**RNA 2'-O-methyltransferase FBLL1 (Fbll1) in Mus musculus**

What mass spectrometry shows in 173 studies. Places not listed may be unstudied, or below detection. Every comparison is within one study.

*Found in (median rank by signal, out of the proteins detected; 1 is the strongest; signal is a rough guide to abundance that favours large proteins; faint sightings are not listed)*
- J774A.1 cells [#130 of 5900 (1 study)]
- γδT17 cells [#170 of 6100 (1 study)]
- BMA3.1A7 cells [#260 of 5500 (1 study)]
- naive CD8+ T cells [#340 of 4300 (1 study)]
- skin [#420 of 5100 (2 studies, 330 to 520)]
- hematopoietic progenitor cells [#540 of 6600 (1 study)]
- Th17 cells [#400 of 3100 (1 study)]
- fetal liver HSPCs [#530 of 3800 (1 study)]
- CD8+ T cells [#740 of 6900 (5 studies, 520 to 4700)]
- cerebral microvessels [#440 of 2300 (1 study)]
- colon (Mus musculus with Citrobacter rodentium) [#700 of 4700 (1 study)]
- glomeruli [#1100 of 9700 (1 study)]
- Pfa1 cells [#740 of 4100 (1 study)]
- spleen B cells [#960 of 5300 (1 study)]
- calvaria [#980 of 4600 (1 study)]
- Th2 cells [#1200 of 7100 (1 study)]
- kidney tubules [#1100 of 6100 (2 studies, 910 to 1400)]
- retina [#1100 of 4800 (5 studies, 790 to 2400)]
- naive CD4+ T cells [#1100 of 4200 (2 studies, 1100 to 1200)]
- primary neurons [#1700 of 9200 (1 study)]
- dentate gyrus granule cell layer [#1100 of 3700 (1 study)]
- epididymal white adipose tissue [#1500 of 6700 (2 studies, 1200 to 1800)]
- forebrain excitatory neurons [#1300 of 4700 (1 study)]
- activated CD4+ T cells [#1400 of 4600 (2 studies, 1300 to 1500)]
- BV-2 cells [#1500 of 5300 (2 studies, 570 to 2400)]
- forearm bone [#1600 of 6400 (1 study)]
- intestinal organoids [#1400 of 4600 (1 study)]
- B cells [#1500 of 4700 (2 studies, 1000 to 1900)]
- CD4+ T cells [#1700 of 6100 (5 studies, 1400 to 4000)]
- pelvis [#1700 of 6100 (1 study)]
- dentate gyrus [#1500 of 4700 (1 study)]
- cytotoxic T cells [#1800 of 6300 (2 studies, 1400 to 2100)]
- paw skin [#1900 of 6900 (2 studies, 690 to 3100)]
- cortical neurons [#1700 of 5500 (6 studies, 510 to 2200)]
- brain endothelial cells [#1900 of 6400 (2 studies, 1800 to 1900)]
- Ba/F3 cells [#1300 of 2900 (1 study)]
- hypothalamus [#2000 of 6700 (4 studies, 1500 to 3300)]
- ileum [#2000 of 6100 (1 study)]
- spermatogonia [#2200 of 7300 (1 study)]
- hippocampal neurons [#2200 of 7300 (2 studies, 1200 to 3200)]
- microglia [#2200 of 7000 (3 studies, 1700 to 5900)]
- distal colon [#2100 of 6000 (1 study)]
- gastruloids [#2000 of 5500 (1 study)]
- bone marrow pro/pre-B cells [#1700 of 4200 (1 study)]
- neural retina [#2100 of 6200 (2 studies, 1800 to 2500)]
- femur [#2100 of 6200 (1 study)]
- cultured microglia [#2300 of 7000 (1 study)]
- proximal colon [#2100 of 5900 (1 study)]
- embryonic fibroblasts [#2200 of 6400 (11 studies, middle half 1500 to 2700)]
- mesangial cells [#1700 of 3500 (1 study)]
- podocytes [#1800 of 3500 (1 study)]
- glomerular endothelial cells [#1900 of 4000 (1 study)]
- cortical neurons (Mus musculus with West Nile virus) [#2100 of 4800 (1 study)]
- spermatocytes [#2500 of 7000 (1 study)]
- mixed forebrain culture [#1800 of 3300 (1 study)]
- LM3 cells [#2400 of 5800 (1 study)]
- fibroblasts [#2200 of 4800 (1 study)]
- blood progenitor cells [#2900 of 8300 (1 study)]
- T cells [#2000 of 3900 (2 studies, 240 to 3800)]
- neuroblastoma tumor [#3100 of 8200 (2 studies, 3000 to 3200)]
- hippocampus [#2500 of 5100 (20 studies, middle half 2300 to 3300)]
- brain [#2700 of 6100 (23 studies, middle half 2200 to 3700)]
- bone marrow neutrophils [#2300 of 4200 (1 study)]
- forebrain [#3100 of 7600 (1 study)]
- hippocampal CA pyramidal cell layer [#2200 of 3800 (1 study)]
- cerebellum [#3000 of 6600 (5 studies, 1000 to 3700)]
- cerebral cortex [#3000 of 6300 (9 studies, middle half 2300 to 3600)]
- bone marrow monocytes [#2400 of 4100 (1 study)]
- preosteoclasts [#2900 of 5600 (1 study)]
- activated splenocytes [#2800 of 5000 (1 study)]
- thalamus [#3700 of 8800 (1 study)]
- colon [#2500 of 3900 (1 study)]
- spinal cord stem cell cultures [#2800 of 4900 (1 study)]
- skeletal muscle [#3600 of 7500 (2 studies, 1300 to 5800)]
- cecum [#2700 of 4200 (1 study)]
- neocortex [#3000 of 5100 (1 study)]
- prefrontal cortex [#3400 of 6300 (2 studies, 3200 to 3600)]
- round spermatids [#3700 of 7000 (1 study)]
- striatum [#4000 of 7800 (3 studies, 3900 to 4300)]
- natural killer cells [#3200 of 4600 (1 study)]
- dorsal root ganglion [#4600 of 8800 (2 studies, 4100 to 5000)]
- B16-F10 cells [#4600 of 7400 (1 study)]
- lung fibroblasts [#4600 of 7100 (1 study)]
- lymph node T cells [#4700 of 7000 (1 study)]
- liver sinusoidal endothelial cells [#4500 of 6500 (1 study)]
- IMG microglial cells [#5500 of 8100 (1 study)]

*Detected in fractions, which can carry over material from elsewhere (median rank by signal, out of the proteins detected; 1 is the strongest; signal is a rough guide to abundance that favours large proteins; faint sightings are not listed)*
- pluripotent stem cells, chromatin [#70 of 5600 (1 study)]
- embryonic stem cells, acid-extracted histones [#98 of 1200 (1 study)]
- forebrain excitatory neurons, nucleus [#200 of 2100 (1 study)]
- Neuro-2a cells, insoluble fraction [#130 of 800 (1 study)]
- liver, pericentric heterochromatin [#460 of 2100 (1 study)]
- brain, nucleus [#580 of 3100 (1 study)]
- brain, pericentric heterochromatin [#640 of 2800 (1 study)]
- liver, nucleus [#700 of 2800 (1 study)]

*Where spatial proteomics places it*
- nucleus [RAW264.7 cells]

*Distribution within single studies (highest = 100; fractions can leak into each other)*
- brain 100, kidney 26, liver 19
- cortical neurons nucleus 100, cortical oligodendrocytes nucleus 18, cortical microglia nucleus 10
- dorsal spinal cord 100, paw skin 77, dorsal root ganglion 52

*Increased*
- brown adipose tissue of mice | Emc3 knockout vs floxed control | 1.6-fold (n=3)
- mouse embryonic fibroblasts and early iPSC colonies during reprogramming with Yamanaka factors | CYLD-deficient vs wild-type, day 3 of reprogramming | 1.7-fold (n=3)
- mouse embryonic fibroblasts and early iPSC colonies during reprogramming with Yamanaka factors | CYLD-deficient vs wild-type, day 4 of reprogramming | 1.6-fold (n=3)
- mouse HL-1 cardiomyocyte cells | hypoxia (10% O2) 48 h vs normoxia | 1.9-fold (n=3)

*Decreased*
- splenic follicular B cells from mice, sorted and activated in culture with anti-IgM and IL-4 for 24 h | Myc knockout vs control | 2.3-fold (n=3)
- brain of C57BL/6J mice | 4 weeks vs 1 week of age | 1.8-fold (n=9)
- heart tissue of mice | heterozygous Chchd10 mutant knock-in vs wild type | 1.5-fold (n=4)
- mini-gut organoids grown from mouse Lgr5+ intestinal stem cells in Matrigel | differentiated enterocyte-like state (Wnt inhibition with IWP-2) vs crypt-like state (Wnt stimulation with CHIR99021) | 1.6-fold (n=3)
- mini-gut organoids grown in Matrigel from mouse Lgr5+ intestinal stem cells | differentiated (Wnt inhibition, IWP-2) vs crypt-like (Wnt stimulation, CHIR99021) | 1.6-fold (n=3)
- kidney of C57BL/6J mice | 4 weeks vs 1 week of age | 1.7-fold (n=10)

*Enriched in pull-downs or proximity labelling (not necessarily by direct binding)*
- brain tissue of wild-type and R6/2 Huntington's disease model mice, co-immunoprecipitation | anti-RBM5 rabbit antibody pull-down vs no-antibody control, wild type | 2.8-fold (n=4)
- streptavidin pull-downs of EdU-labelled DNA-bound proteins from murine polyomavirus-infected C57 mouse embryonic fibroblasts | EdU pulse vs DMSO control, harvested immediately | 2.7-fold (n=5)
- oligo-dT pull-downs of mRNA-bound proteins from mouse mIMCD-3 cells | UV-crosslinked vs non-crosslinked oligo-dT pull-down, hypoxia | quantified only in hypoxia crosslinked (n=3)

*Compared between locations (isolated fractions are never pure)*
- Mus musculus nucleus | oligodendrocyte nuclei vs neuronal nuclei | 5.4-fold lower (n=4)
- Mus musculus | dentate gyrus granule cells vs CA pyramidal cells | 3.3-fold higher (n=2)
- Mus musculus | dorsal spinal cord vs dorsal root ganglia | 1.9-fold higher (n=6)
- Mus musculus | kidney vs brain | 2.4-fold lower (n=2)
- Mus musculus | kidney vs brain | 3.9-fold lower (n=2)
- Mus musculus | liver vs brain | 1.8-fold lower (n=2)
- Mus musculus | liver vs brain | 5.2-fold lower (n=2)